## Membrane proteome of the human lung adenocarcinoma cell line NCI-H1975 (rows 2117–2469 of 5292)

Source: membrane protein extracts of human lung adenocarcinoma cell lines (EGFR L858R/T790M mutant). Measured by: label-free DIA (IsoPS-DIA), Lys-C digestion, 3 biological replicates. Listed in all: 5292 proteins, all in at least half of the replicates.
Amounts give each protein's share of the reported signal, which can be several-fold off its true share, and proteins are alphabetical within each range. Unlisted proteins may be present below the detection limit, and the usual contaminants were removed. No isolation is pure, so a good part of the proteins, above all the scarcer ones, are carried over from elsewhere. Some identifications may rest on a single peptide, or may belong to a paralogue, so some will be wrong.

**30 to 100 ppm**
gene	protein_name	usual_location
ABHD10	Palmitoyl-protein thioesterase ABHD10, mitochondrial	mitochondrion
ACTR3	Actin-related protein 3	cytoplasm and cytoskeleton
ADAD2	Adenosine deaminase domain-containing protein 2	nucleus and cytoplasm
ADD3	Gamma-adducin	cytoplasm and cytoskeleton
ADGRG6	Adhesion G-protein coupled receptor G6	cell membrane
ADISSP	Adipose-secreted signaling protein	secreted
ADNP	Activity-dependent neuroprotector homeobox protein	nucleus and chromosome
ADSS2	Adenylosuccinate synthetase isozyme 2	cytoplasm and mitochondrion
AIMP1	Aminoacyl tRNA synthase complex-interacting multifunctional protein 1	nucleus and cytoplasm
AK2	Adenylate kinase 2, mitochondrial	mitochondrion
ANXA7	Annexin A7	
AP1B1	AP-1 complex subunit beta-1	Golgi and cytoplasmic vesicle
AP3M1	AP-3 complex subunit mu-1	Golgi and cytoplasmic vesicle membrane
APOL2	Apolipoprotein L2	cytoplasm
ARFGEF2	Brefeldin A-inhibited guanine nucleotide-exchange protein 2	cytoplasm and membrane
ARFIP1	Arfaptin-1	Golgi
ARHGEF11	Rho guanine nucleotide exchange factor 11	cytoplasm and membrane
ARL15	ADP-ribosylation factor-like protein 15	
ARL5A	ADP-ribosylation factor-like protein 5A	
ARV1	Protein ARV1	endoplasmic reticulum
ASCC3	Activating signal cointegrator 1 complex subunit 3	nucleus and cytoplasm
ATL2	Atlastin-2	endoplasmic reticulum
ATP6V0A2	V-type proton ATPase 116 kDa subunit a 2	cell membrane and endosome membrane
ATP6V1C1	V-type proton ATPase subunit C 1	cytoplasmic vesicle and secretory vesicle
BAG5	BAG family molecular chaperone regulator 5	
BAZ1B	Tyrosine-protein kinase BAZ1B	nucleus
BCAP29	B-cell receptor-associated protein 29	endoplasmic reticulum
BCAR1	Breast cancer anti-estrogen resistance protein 1	cell junction and focal adhesion
BCKDK	Branched-chain alpha-ketoacid dehydrogenase kinase	mitochondrion
BLMH	Bleomycin hydrolase	cytoplasm and cytoplasmic granule
BMP2K	BMP-2-inducible protein kinase	nucleus
BNIP3	BCL2/adenovirus E1B 19 kDa protein-interacting protein 3	mitochondrion
BOP1	Ribosome biogenesis protein BOP1	nucleus and nucleolus
C1GALT1	Glycoprotein-N-acetylgalactosamine 3-beta-galactosyltransferase 1	membrane
C2CD2	C2 domain-containing protein 2	membrane
CAPG	Macrophage-capping protein	nucleus and cytoplasm
CASP8	Caspase-8	cytoplasm and nucleus
CD276	CD276 antigen	membrane
CD82	CD82 antigen	cell membrane and cytoplasmic vesicle
CDC73	Parafibromin	nucleus
CDK12	Cyclin-dependent kinase 12	nucleus
CDK16	Cyclin-dependent kinase 16	cytoplasm and cytoplasmic vesicle
CFB	Complement factor B	secreted and cell surface
CFL2	Cofilin-2	nucleus and cytoplasm
CHAF1A	Chromatin assembly factor 1 subunit A	nucleus
CHCHD3	MICOS complex subunit MIC19	mitochondrion and cytoplasm
CHD1	Chromodomain-helicase-DNA-binding protein 1	nucleus and cytoplasm
CHLSN	Protein cholesin	secreted
CHST14	Carbohydrate sulfotransferase 14	Golgi
CKB	Creatine kinase B-type	cytoplasm and cytosol
CLDN4	Claudin-4	cell junction and tight junction
CLIP1	CAP-Gly domain-containing linker protein 1	cytoplasm and cytoskeleton
CLPP	ATP-dependent Clp protease proteolytic subunit, mitochondrial	mitochondrion
CMAS	N-acylneuraminate cytidylyltransferase	nucleus
CNDP2	Cytosolic non-specific dipeptidase	cytoplasm
COG7	Conserved oligomeric Golgi complex subunit 7	Golgi
COPG2	Coatomer subunit gamma-2	cytoplasm and cytosol
COPS3	COP9 signalosome complex subunit 3	cytoplasm and nucleus
COPS4	COP9 signalosome complex subunit 4	cytoplasm and nucleus
CRNKL1	Crooked neck-like protein 1	nucleus
CSNK1G2	Casein kinase I isoform gamma-2	cytoplasm and cell cortex
CTSA	Lysosomal protective protein	lysosome
CUL4A	Cullin-4A	
DCAF1	DDB1- and CUL4-associated factor 1	cytoplasm and nucleus
DDX41	Probable ATP-dependent RNA helicase DDX41	nucleus and cytoplasm
DDX42	ATP-dependent RNA helicase DDX42	cytoplasm and nucleus
DDX52	Probable ATP-dependent RNA helicase DDX52	nucleus and nucleolus
DGKA	Diacylglycerol kinase alpha	cytoplasm and cytosol
DGKE	Diacylglycerol kinase epsilon	membrane and cytoplasm
DHCR7	7-dehydrocholesterol reductase	endoplasmic reticulum
DHODH	Dihydroorotate dehydrogenase (quinone), mitochondrial	mitochondrion
DHRS7B	Dehydrogenase/reductase SDR family member 7B	endoplasmic reticulum
DHX37	Probable ATP-dependent RNA helicase DHX37	nucleus and nucleolus
DHX38	Pre-mRNA-splicing factor ATP-dependent RNA helicase PRP16	nucleus
DIAPH2	Protein diaphanous homolog 2	cytoplasm and cytosol
DLG3	Disks large homolog 3	
DNAJC10	DnaJ homolog subfamily C member 10	endoplasmic reticulum
DNM1	Dynamin-1	cell membrane and membrane
DSTN	Destrin	
DYSF	Dysferlin	cell membrane and sarcolemma
EDC4	Enhancer of mRNA-decapping protein 4	cytoplasm and p-body
EDEM1	ER degradation-enhancing alpha-mannosidase-like protein 1	endoplasmic reticulum
EDNRA	Endothelin-1 receptor	cell membrane
EEF1E1	Eukaryotic translation elongation factor 1 epsilon-1	cytoplasm and cytosol
EIF1B/EIF1	Eukaryotic translation initiation factor 1b	
EIF2B3	Translation initiation factor eIF2B subunit gamma	cytoplasm and cytosol
EIF2B5	Translation initiation factor eIF2B subunit epsilon	cytoplasm and cytosol
EIF4A2	Eukaryotic initiation factor 4A-II	
ELMO3	Engulfment and cell motility protein 3	cytoplasm
EMC3	ER membrane protein complex subunit 3	endoplasmic reticulum
ENTPD6	Ectonucleoside triphosphate diphosphohydrolase 6	Golgi and secreted
EPB41L4B	Band 4.1-like protein 4B	cytoplasm and cell junction
ERAP2	Endoplasmic reticulum aminopeptidase 2	endoplasmic reticulum
ESF1	ESF1 homolog	nucleus and nucleolus
EXOC8	Exocyst complex component 8	cytoplasm and perinuclear region
EXOSC10	Exosome complex component 10	cytoplasm and nucleus
FERMT1	Fermitin family homolog 1	cytoplasm and cytoskeleton
FNBP1L	Formin-binding protein 1-like	cytoplasm and cytoskeleton
FYCO1	FYVE and coiled-coil domain-containing protein 1	cytoplasmic vesicle and autophagosome
GDI1	Rab GDP dissociation inhibitor alpha	cytoplasm and Golgi
GGT7	Glutathione hydrolase 7	membrane
GJA1	Gap junction alpha-1 protein	cell membrane and cell junction
GLA	Alpha-galactosidase A	lysosome
GLCE	D-glucuronyl C5-epimerase	Golgi
GLOD4	Glyoxalase domain-containing protein 4	mitochondrion
GNE	Bifunctional UDP-N-acetylglucosamine 2-epimerase/N-acetylmannosamine kinase	cytoplasm and cytosol
GNG12	Guanine nucleotide-binding protein G(I)/G(S)/G(O) subunit gamma-12	cell membrane
GNPDA1	Glucosamine-6-phosphate deaminase 1	cytoplasm
GOLGA7B	Golgin subfamily A member 7B	cell membrane and Golgi
GOSR2	Golgi SNAP receptor complex member 2	Golgi and endoplasmic reticulum
GPR107	Protein GPR107	cell membrane and Golgi
GPRC5A	Retinoic acid-induced protein 3	cell membrane and cytoplasmic vesicle membrane
GPRIN1	G protein-regulated inducer of neurite outgrowth 1	cell membrane and cell projection
GPS1	COP9 signalosome complex subunit 1	cytoplasm and nucleus
GRPEL1	GrpE protein homolog 1, mitochondrial	mitochondrion
GTF2H2/GTF2H2C	General transcription factor IIH subunit 2	nucleus
GULP1	PTB domain-containing engulfment adapter protein 1	cytoplasm
GUSB	Beta-glucuronidase	lysosome
GYS1	Glycogen [starch] synthase, muscle	
HACD2	Very-long-chain (3R)-3-hydroxyacyl-CoA dehydratase 2	endoplasmic reticulum
HGS	Hepatocyte growth factor-regulated tyrosine kinase substrate	cytoplasm and early endosome membrane
HIBADH	3-hydroxyisobutyrate dehydrogenase, mitochondrial	mitochondrion
HIGD2A	HIG1 domain family member 2A, mitochondrial	mitochondrion
HK2	Hexokinase-2	mitochondrion and cytoplasm
HNRNPDL	Heterogeneous nuclear ribonucleoprotein D-like	nucleus and cytoplasm
HNRNPLL	Heterogeneous nuclear ribonucleoprotein L-like	
HRAS	GTPase HRas	cell membrane and Golgi
HSPBP1	Hsp70-binding protein 1	
IFITM1/IFITM3/IFITM2	Interferon-induced transmembrane protein 1	cell membrane and lysosome
IL6ST	Interleukin-6 receptor subunit beta	cell membrane and secreted
INTS7	Integrator complex subunit 7	nucleus and chromosome
ITM2B	Integral membrane protein 2B	Golgi and cell membrane
ITPA	Inosine triphosphate pyrophosphatase	cytoplasm
KCNN4	Intermediate conductance calcium-activated potassium channel protein 4	cell membrane and cell projection
KIF14	Kinesin-like protein KIF14	nucleus and cytoplasm
KLB	Beta-klotho	cell membrane
KNTC1	Kinetochore-associated protein 1	cytoplasm and nucleus
KPNA3	Importin subunit alpha-4	cytoplasm and nucleus
KRI1	Protein KRI1 homolog	
LIN7C	Protein lin-7 homolog C	cell membrane and basolateral cell membrane
LMF2	Lipase maturation factor 2	endoplasmic reticulum
LRBA	Lipopolysaccharide-responsive and beige-like anchor protein	cell membrane and endoplasmic reticulum
LRRC47	Leucine-rich repeat-containing protein 47	
LRRFIP1	Leucine-rich repeat flightless-interacting protein 1	nucleus and cytoplasm
MACO1	Macoilin	nucleus and cell projection
MAGOH/MAGOHB	Protein mago nashi homolog	nucleus and cytoplasm
MAGT1	Dolichyl-diphosphooligosaccharide--protein glycosyltransferase subunit MAGT1	cell membrane and endoplasmic reticulum
MANF	Mesencephalic astrocyte-derived neurotrophic factor	secreted and endoplasmic reticulum
MAPK1	Mitogen-activated protein kinase 1	cytoplasm and cytoskeleton
MAT2B	Methionine adenosyltransferase 2 subunit beta	
MAVS	Mitochondrial antiviral-signaling protein	mitochondrion and peroxisome
MCUR1	Mitochondrial calcium uniporter regulator 1	mitochondrion
ME1	NADP-dependent malic enzyme	cytoplasm
MED16	Mediator of RNA polymerase II transcription subunit 16	nucleus
MERTK	Tyrosine-protein kinase Mer	cell membrane
MFN2	Mitofusin-2	mitochondrion
MGAT4B	Alpha-1,3-mannosyl-glycoprotein 4-beta-N-acetylglucosaminyltransferase B	Golgi
MIA3	Transport and Golgi organization protein 1 homolog	endoplasmic reticulum
MICOS10	MICOS complex subunit MIC10	mitochondrion
MINK1	Misshapen-like kinase 1	cytoplasm and postsynaptic density
MON2	Protein MON2 homolog	early endosome membrane
MOSPD2	Motile sperm domain-containing protein 2	endoplasmic reticulum
MRPL21	Large ribosomal subunit protein bL21m	mitochondrion
MRPL3	Large ribosomal subunit protein uL3m	mitochondrion
MRPL41	Large ribosomal subunit protein mL41	mitochondrion
MRPL43	Large ribosomal subunit protein mL43	mitochondrion
MRPS27	Small ribosomal subunit protein mS27	cytoplasm and mitochondrion
MRTO4	mRNA turnover protein 4 homolog	nucleus and nucleolus
MSH3	DNA mismatch repair protein Msh3	
MSLN	Mesothelin	cell membrane and Golgi
MST1R	Macrophage-stimulating protein receptor	membrane
MT-ND2	NADH-ubiquinone oxidoreductase chain 2	mitochondrion
MYDGF	Myeloid-derived growth factor	secreted and endoplasmic reticulum
MYH16	Putative uncharacterized protein MYH16	
NAP1L4	Nucleosome assembly protein 1-like 4	nucleus and cytoplasm
NBAS	NBAS subunit of NRZ tethering complex	cytoplasm and endoplasmic reticulum
NCAPG2	Condensin-2 complex subunit G2	nucleus
NDUFA11	NADH dehydrogenase [ubiquinone] 1 alpha subcomplex subunit 11	mitochondrion
NDUFA12	NADH dehydrogenase [ubiquinone] 1 alpha subcomplex subunit 12	mitochondrion
NDUFAF4	NADH dehydrogenase [ubiquinone] 1 alpha subcomplex assembly factor 4	mitochondrion and membrane
NDUFB4	NADH dehydrogenase [ubiquinone] 1 beta subcomplex subunit 4	mitochondrion
NGDN	Neuroguidin	nucleus and nucleolus
NIBAN1	Protein Niban 1	cytoplasm and membrane
NINJ1	Ninjurin-1	cell membrane and synaptic cell membrane
NIT2	Omega-amidase NIT2	cytoplasm
NOL10	Nucleolar protein 10	nucleus and nucleolus
NOL11	Nucleolar protein 11	nucleus and nucleolus
NOL7	U3 small nucleolar RNA-associated protein NOL7	nucleus and nucleolus
NPLOC4	Nuclear protein localization protein 4 homolog	cytoplasm and cytosol
NRP2	Neuropilin-2	membrane and secreted
NSFL1C	NSFL1 cofactor p47	nucleus and Golgi
NUP160	Nuclear pore complex protein Nup160	nucleus and nuclear pore complex
NUTF2	Nuclear transport factor 2	cytoplasm and cytosol
OAS3	2'-5'-oligoadenylate synthase 3	cytoplasm and nucleus
ORC4	Origin recognition complex subunit 4	nucleus
OSBPL3	Oxysterol-binding protein-related protein 3	endoplasmic reticulum and cytoplasm
P4HA2	Prolyl 4-hydroxylase subunit alpha-2	endoplasmic reticulum
PACS1	Phosphofurin acidic cluster sorting protein 1	Golgi
PAG1	Phosphoprotein associated with glycosphingolipid-enriched microdomains 1	cell membrane
PAK1IP1	p21-activated protein kinase-interacting protein 1	nucleus and nucleolus
PALM3	Paralemmin-3	cytoplasm and cell membrane
PCID2	PCI domain-containing protein 2	cytoplasm and nucleus
PDAP1	28 kDa heat- and acid-stable phosphoprotein	
PDCD6	Programmed cell death protein 6	endoplasmic reticulum and cytoplasmic vesicle
PDPK1	3-phosphoinositide-dependent protein kinase 1	cytoplasm and nucleus
PHKB	Phosphorylase b kinase regulatory subunit beta	cell membrane
PHLDA2	Pleckstrin homology-like domain family A member 2	cytoplasm and membrane
PIGU	GPI-anchor transamidase component PIGU	endoplasmic reticulum
PLS1	Plastin-1	cytoplasm and cell projection
PNKD	Probable thioesterase PNKD	cell membrane and mitochondrion
PODXL	Podocalyxin	apical cell membrane and cell projection
POLE	DNA polymerase epsilon catalytic subunit A	nucleus
PRPF4	U4/U6 small nuclear ribonucleoprotein Prp4	nucleus
PRRC2C	Protein PRRC2C	cytoplasm and stress granule
PSIP1	PC4 and SFRS1-interacting protein	nucleus
PSMD6	26S proteasome non-ATPase regulatory subunit 6	
PSMG1	Proteasome assembly chaperone 1	cytoplasm and endoplasmic reticulum
PTP4A3	Protein tyrosine phosphatase type IVA 3	cell membrane and early endosome
PTPN13	Tyrosine-protein phosphatase non-receptor type 13	cytoplasm and cytoskeleton
QDPR	Dihydropteridine reductase	
QPCTL	Glutaminyl-peptide cyclotransferase-like protein	Golgi
QRICH1	Transcriptional regulator QRICH1	nucleus and cytoplasm
QSOX2	Sulfhydryl oxidase 2	membrane and secreted
RAB3GAP1	Rab3 GTPase-activating protein catalytic subunit	cytoplasm and endoplasmic reticulum
RAB4A	Ras-related protein Rab-4A	membrane and cytoplasm
RAP2C	Ras-related protein Rap-2c	cytoplasm and recycling endosome membrane
RARS2	Probable arginine--tRNA ligase, mitochondrial	mitochondrion
RASA1	Ras GTPase-activating protein 1	cytoplasm
RBM12	RNA-binding protein 12	nucleus
RBM14	RNA-binding protein 14	nucleus and nucleolus
RCOR1	REST corepressor 1	nucleus
RDH13	Retinol dehydrogenase 13	mitochondrion
REEP3	Receptor expression-enhancing protein 3	endoplasmic reticulum
REEP4	Receptor expression-enhancing protein 4	endoplasmic reticulum
RHBDF1	Inactive rhomboid protein 1	endoplasmic reticulum and Golgi
RHOB	Rho-related GTP-binding protein RhoB	late endosome membrane and cell membrane
RIC8A	Chaperone Ric-8A	cytoplasm and cell cortex
RICTOR	Rapamycin-insensitive companion of mTOR	cell membrane and endoplasmic reticulum
RIF1	Telomere-associated protein RIF1	nucleus and chromosome
RIPOR1	Rho family-interacting cell polarization regulator 1	cytoplasm and Golgi
RMDN3	Regulator of microtubule dynamics protein 3	mitochondrion and cytoplasm
RNF149	E3 ubiquitin-protein ligase RNF149	membrane
RNMT	mRNA cap guanine-N(7) methyltransferase	nucleus
RPF2	Ribosome production factor 2 homolog	nucleus and nucleolus
RRAGC	Ras-related GTP-binding protein C	cytoplasm and nucleus
RXYLT1	Ribitol-5-phosphate xylosyltransferase 1	Golgi
SAMHD1	Deoxynucleoside triphosphate triphosphohydrolase SAMHD1	nucleus and chromosome
SCPEP1	Retinoid-inducible serine carboxypeptidase	secreted
SEC11A	Signal peptidase complex catalytic subunit SEC11A	endoplasmic reticulum
SEC13	Protein SEC13 homolog	cytoplasmic vesicle and copii-coated vesicle membrane
SEC22A	Vesicle-trafficking protein SEC22a	endoplasmic reticulum
SEC23B	Protein transport protein Sec23B	cytoplasmic vesicle and copii-coated vesicle membrane
SEC23IP	SEC23-interacting protein	cytoplasmic vesicle and copii-coated vesicle membrane
SEC24A	Protein transport protein Sec24A	cytoplasmic vesicle and copii-coated vesicle membrane
SFN	14-3-3 protein sigma	cytoplasm and nucleus
SH3GL1/SH3GL2	Endophilin-A2	cytoplasm and early endosome membrane
SHC1	SHC-transforming protein 1	cytoplasm and cell junction
SHMT1	Serine hydroxymethyltransferase, cytosolic	cytoplasm
SIPA1L3	Signal-induced proliferation-associated 1-like protein 3	apical cell membrane
SLC14A1	Urea transporter 1	cell membrane and basolateral cell membrane
SLC17A5	Sialin	basolateral cell membrane and cytoplasmic vesicle
SLC25A18	Mitochondrial glutamate carrier 2	mitochondrion
SLC25A19	Mitochondrial thiamine pyrophosphate carrier	mitochondrion
SLC25A22	Mitochondrial glutamate carrier 1	mitochondrion
SLC31A1	High affinity copper uptake protein 1	cell membrane and early endosome membrane
SLC35A1	CMP-sialic acid transporter	Golgi
SLC38A10	Solute carrier family 38 member 10	membrane
SLC38A3	Sodium-coupled neutral amino acid transporter 3	cell membrane and basolateral cell membrane
SLC4A4	Electrogenic sodium bicarbonate cotransporter 1	basolateral cell membrane and cell membrane
SNRPA	U1 small nuclear ribonucleoprotein A	nucleus
SNW1	SNW domain-containing protein 1	nucleus
SNX6	Sorting nexin-6	early endosome and early endosome membrane
SPATS2L	SPATS2-like protein	cytoplasm and nucleus
SPG11	Spatacsin	cytoplasm and cytosol
SPG7	Mitochondrial inner membrane m-AAA protease component paraplegin	mitochondrion
SPRYD4	SPRY domain-containing protein 4	
SRGAP2	SLIT-ROBO Rho GTPase-activating protein 2	cell membrane and cell projection
SRRM2	Serine/arginine repetitive matrix protein 2	nucleus
SRSF11	Serine/arginine-rich splicing factor 11	nucleus
STAM	Signal transducing adapter molecule 1	cytoplasm and early endosome membrane
STARD3	StAR-related lipid transfer protein 3	late endosome membrane
STAU1	Double-stranded RNA-binding protein Staufen homolog 1	cytoplasm and rough endoplasmic reticulum
STK16	Serine/threonine-protein kinase 16	cytoplasm and perinuclear region
STMN1	Stathmin	cytoplasm and cytoskeleton
SYNGR2	Synaptogyrin-2	cytoplasmic vesicle membrane and cytoplasmic vesicle
SYT7	Synaptotagmin-7	cell membrane and presynaptic cell membrane
SYTL4	Synaptotagmin-like protein 4	membrane and cell membrane
TAF6	Transcription initiation factor TFIID subunit 6	nucleus
TANC1	Protein TANC1	postsynaptic density
TARS1	Threonine--tRNA ligase 1, cytoplasmic	cytoplasm
TARS2	Threonine--tRNA ligase, mitochondrial	mitochondrion
TBC1D10A	TBC1 domain family member 10A	cell projection and microvillus
TBC1D9B	TBC1 domain family member 9B	membrane
TBCD	Tubulin-specific chaperone D	cell junction and tight junction
TBK1	Serine/threonine-protein kinase TBK1	cytoplasm
TCIRG1	V-type proton ATPase 116 kDa subunit a 3	membrane
TKFC	Triokinase/FMN cyclase	
TM7SF3	Transmembrane 7 superfamily member 3	cell membrane
TMC5	Transmembrane channel-like protein 5	membrane
TMC7	Transmembrane channel-like protein 7	membrane
TMED9	Transmembrane emp24 domain-containing protein 9	endoplasmic reticulum and Golgi
TMEM109	Voltage-gated monoatomic cation channel TMEM109	nucleus and endoplasmic reticulum
TMEM165	Putative divalent cation/proton antiporter TMEM165	Golgi
TMEM184A	Transmembrane protein 184A	cell membrane and cytoplasm
TMEM208	Transmembrane protein 208	endoplasmic reticulum
TMEM248	Transmembrane protein 248	membrane
TMEM33	Transmembrane protein 33	endoplasmic reticulum and melanosome
TMEM41A	Transmembrane protein 41A	membrane
TMEM70	Transmembrane protein 70, mitochondrial	mitochondrion
TMOD3	Tropomodulin-3	cytoplasm and cytoskeleton
TMT1A	Thiol S-methyltransferase TMT1A	lipid droplet and endoplasmic reticulum
TMTC3	Protein O-mannosyl-transferase TMTC3	membrane and endoplasmic reticulum
TOMM34	Mitochondrial import receptor subunit TOM34	cytoplasm and mitochondrion
TOR1AIP1	Torsin-1A-interacting protein 1	nucleus
TPM2	Tropomyosin beta chain	cytoplasm and cytoskeleton
TPP2	Tripeptidyl-peptidase 2	cytoplasm and nucleus
TRAPPC5	Trafficking protein particle complex subunit 5	Golgi and endoplasmic reticulum
TRIM16	Tripartite motif-containing protein 16	cytoplasm
TRMT61A	tRNA (adenine(58)-N(1))-methyltransferase catalytic subunit TRMT61A	nucleus
TRRAP	Transformation/transcription domain-associated protein	nucleus
TUBB2A/TUBB2B	Tubulin beta-2A chain	cytoplasm and cytoskeleton
TUBG1	Tubulin gamma-1 chain	cytoplasm and cytoskeleton
TXLNA	Alpha-taxilin	
TXNIP	Thioredoxin-interacting protein	cytoplasm and nucleus
TYW1	S-adenosyl-L-methionine-dependent tRNA 4-demethylwyosine synthase TYW1	
UBAP2L	Ubiquitin-associated protein 2-like	nucleus and chromosome
UBE2O	(E3-independent) E2 ubiquitin-conjugating enzyme	cytoplasm and nucleus
UBE2V1	Ubiquitin-conjugating enzyme E2 variant 1	nucleus
UBIAD1	UbiA prenyltransferase domain-containing protein 1	endoplasmic reticulum and Golgi
UBXN4	UBX domain-containing protein 4	endoplasmic reticulum and nucleus
UFL1	E3 UFM1-protein ligase 1	endoplasmic reticulum and cytoplasm
UNC93B1	Protein unc-93 homolog B1	endoplasmic reticulum and endosome
URB2	Unhealthy ribosome biogenesis protein 2 homolog	nucleus and nucleolus
USE1	Vesicle transport protein USE1	endoplasmic reticulum
USO1	General vesicular transport factor p115	cytoplasm and cytosol
USP11	Ubiquitin carboxyl-terminal hydrolase 11	nucleus and cytoplasm
USP14	Ubiquitin carboxyl-terminal hydrolase 14	cytoplasm and cell membrane
USP7	Ubiquitin carboxyl-terminal hydrolase 7	nucleus and cytoplasm
UTP14A	U3 small nucleolar RNA-associated protein 14 homolog A	nucleus and nucleolus
VAC14	Protein VAC14 homolog	endosome membrane and microsome membrane
VMP1	Vacuole membrane protein 1	endoplasmic reticulum and cell membrane
VPS18	Vacuolar protein sorting-associated protein 18 homolog	late endosome membrane and lysosome
VPS35L	VPS35 endosomal protein-sorting factor-like	membrane and endosome
WDR11	WD repeat-containing protein 11	cytoplasm and cytoskeleton
WDR75	WD repeat-containing protein 75	nucleus and nucleolus
WNK1	Serine/threonine-protein kinase WNK1	cytoplasm and nucleus
WWP1	NEDD4-like E3 ubiquitin-protein ligase WWP1	cytoplasm and cell membrane
XPNPEP3	Xaa-Pro aminopeptidase 3	mitochondrion and cytoplasm
XPR1	Solute carrier family 53 member 1	cell membrane
XRCC1	DNA repair protein XRCC1	nucleus and chromosome
YARS2	Tyrosine--tRNA ligase, mitochondrial	mitochondrion
YIF1A	Protein YIF1A	endoplasmic reticulum and Golgi
ZFR	Zinc finger RNA-binding protein	nucleus and cytoplasm